== Allose ==

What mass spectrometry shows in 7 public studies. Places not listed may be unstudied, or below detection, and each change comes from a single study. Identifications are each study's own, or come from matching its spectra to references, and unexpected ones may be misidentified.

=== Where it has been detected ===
* blood plasma (Homo sapiens)	1 study
* feces (Homo sapiens)	1 study
* urine (Homo sapiens)	1 study
* iPSC-derived forebrain neurons (Homo sapiens)	1 study
* pupa (Megachile rotundata)	1 study
* kidney cortex (Mus musculus)	1 study
* shoot (Zea mays)	1 study

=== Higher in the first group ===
* 14 months vs 6 months of age, in feces of children: 1.5× (n=192)

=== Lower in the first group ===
* melanized pupae vs red-eye pupae, in whole pupae of the alfalfa leafcutting bee Megachile rotundata: 2.2× (n=20)